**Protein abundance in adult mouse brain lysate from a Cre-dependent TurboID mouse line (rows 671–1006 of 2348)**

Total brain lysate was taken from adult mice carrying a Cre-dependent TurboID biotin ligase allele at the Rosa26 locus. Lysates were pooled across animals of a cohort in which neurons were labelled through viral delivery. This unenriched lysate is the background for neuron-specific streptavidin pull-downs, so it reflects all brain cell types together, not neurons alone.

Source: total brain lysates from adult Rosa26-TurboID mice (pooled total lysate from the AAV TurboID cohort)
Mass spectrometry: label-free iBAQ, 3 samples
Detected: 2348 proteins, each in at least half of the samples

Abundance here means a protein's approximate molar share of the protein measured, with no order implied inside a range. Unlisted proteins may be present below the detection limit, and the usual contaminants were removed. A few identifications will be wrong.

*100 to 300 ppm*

Abi1
Acaa2
Acot13
Actc1/Acta1/Acta2/…
Actr3b
Acyp1
Adam22
Adam23
Adk
Ahsa1
Aifm1
Ak3
Aldh1a1
Aldh6a1
Aldh7a1
Alg2
Anxa6
Anxa7
Arl6ip5
Arpp21
Atl1
Auh
Bcas1
Bdh1
Bola2
Bpnt1
Bsn
Cadm4
Camk1d
Camk2d
Capn2
Cct2
Cct4
Cdc37
Cdk5
Chchd6
Clic4
Cops6
Coro1b
Crk
Csnk2a1
Ctnnb1
Cttn
Cyb5b
Dctn2
Dctn3
Ddx39b
Diras2
Dnaja1
Dnaja2
Dnajc6
Dusp3
Dync1i2
Dync1li1
Eci1
Eef1b
Ehd3
Eif4a1
Eif4b
Eif4h
Epn1
Ergic1
Esd
Etfa
Exog
Fam136a
Fasn
Fbxl16
Fis1
Gad2
Gas7
Gja1
Glod4
Gnas
Gnb5
Gng7
Gpd1
Gphn
Gps1
Gria2
Gsk3b
Gstz1
Hacd3
Hadha
Hnrnph1
Hsbp1
Hsp90b1
Hspa4l
Icam5
Idh2
Impact
Itpka
Khdrbs1
Kiaa0513
Kpnb1
Lancl1
Lgalsl
Lin7c
Lmnb1
Lrrc59
Lypla2
Macroh2a1
Mapk3
Mapre2
Marcksl1
Mat2a
Mgll
Mpp2
Mtnd1
Mtx2
Nap1l4
Naxd
Ncam2
Ncl
Ndufb10
Ndufb2
Ndufb7
Ndufs5
Ndufs7
Nebl
Necap1
Npm1
Nrcam
Nrn1
Nt5c
Numbl
Ociad1
Ogdhl
Ola1
Omp
Opa1
P4hb
Pc
Pcdh1
Pdap1
Pdcd5
Pde2a
Pdhx
Pdia6
Pgls
Pgm1
Pgm2l1
Pgp
Phpt1
Pip5k1c
Polr2m
Ppa2
Ppm1e
Ppm1h
Ppme1
Ppp1r9b
Prkar2a
Prkce
Prps1/Prps2
Prxl2a
Psd
Psmb7
Psmd4
Psmd7
Ptprz1
Rab10
Rab5c
Rbbp4/Rbbp7
Rbbp9
Rcn2
Reep2
Rhob
Rph3a
Rpl15
Rpl18
Rpl26
Rpl3
Rpl7
Rpl7a
Rps10
Rps18
Rps2
Rps4x
Rtcb
Rufy3
Sec22b
Sfxn1
Sfxn5
Sgip1
Sgtb
Snap47
Snrpd3
Srm
Ssr4
Syngap1
Synpo
Syt2
Tst
Txnl1
Vps29
Vps35
Ykt6

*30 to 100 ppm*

Aars1
Abhd12
Acat2
Acly
Add3
Adh5
Agk
Ak5
Alcam
Aldh1l1
Alyref/Alyref2
Anks1b
Ap3d1
Apoo
Arl3
Arl8b
Arrb1
Atp2b4
Bcap31
Blvra
Ca8
Cacna2d1
Capns1
Caprin1
Cavin1
Cdh13
Chmp4b
Coa3
Cops2
Coro2b
Ctnna2
Cyfip2
Dbnl
Dlg1
Dnajb6
Dnm3
Dpp10
Ehd1
Eif4e
Elavl1
Epb41l1
Fdps
Fgf12
Fkbp3
Fth1
Gclm
Gdap1
Gnai2
Gpr158
Gpx1
Gsn
Gspt1
Guk1
Hadhb
Hapln1
Hdgf
Hepacam
Hibadh
Hint2
Hint3
Hnrnpab
Hnrnpul2
Idh1
Kbtbd11
Kcnab2
Kctd12
Kif2a
Kif5c
Klc1
L1cam
Letm1
Lsm3
Lypla1
Me3
Mpc2
Mrpl12
Naxe
Ncan
Nckap1
Pa2g4
Pacs1
Pcbp3
Pde1b
Penk
Pfdn5
Pgd
Picalm
Pip4k2b
Pkia
Pld3
Plec
Pls3
Ppif
Ppp1cc
Psd3
Psma1
Psmb2
Psmc1
Psmc2
Psmc5
Ptpa
Rab1b
Rab2a/Rab2b
Rab5b
Rpl14
Rpl32
Rpl5
Rpn1
Rpn2
Rps11
Rps3a
S100a1
Sar1a
Sec13
Septin4
Sgta
Slc30a3
Slc4a10
Slc6a17
Slc8a1
Smap1
Sncg
Snrpc
Snx12
Srcin1
Syncrip
Tardbp
Tcp1
Tmem163
Tmem30a
Tomm40l
Tpd52
Trim28
Tsfm
Ubqln1
Ubqln2
Uchl3/Uchl4
Ugp2
Wdr7